Title: prxl2b – Prostamide/prostaglandin F synthase in Danio rerio [Q6NV24]

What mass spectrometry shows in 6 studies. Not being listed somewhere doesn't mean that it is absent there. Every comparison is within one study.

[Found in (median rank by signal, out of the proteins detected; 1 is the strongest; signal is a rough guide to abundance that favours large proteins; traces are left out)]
- larva [rank 760 of 6000 (1 study)]
- PAC2 cells [rank 2000 of 6400 (1 study)]
- embryo [rank 1900 of 5700 (2 studies, 1600 to 2300)]
- sperm [rank 1800 of 4700 (1 study)]
- larval trunk [rank 2100 of 5700 (1 study)]

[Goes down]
- day 14 (stationary phase) vs day 8 (exponential phase) [zebrafish PAC2 embryonic cell line cultured cells]: 2.2× (n=4)
- day 28 (late stationary phase) vs day 4 (early exponential phase) [zebrafish PAC2 embryonic cell line cultured cells]: 3.7× (n=3)
- day 18 (early stationary phase) vs day 7 (mid-exponential phase) [zebrafish PAC2 embryonic cell line cultured cells]: 2× (n=3)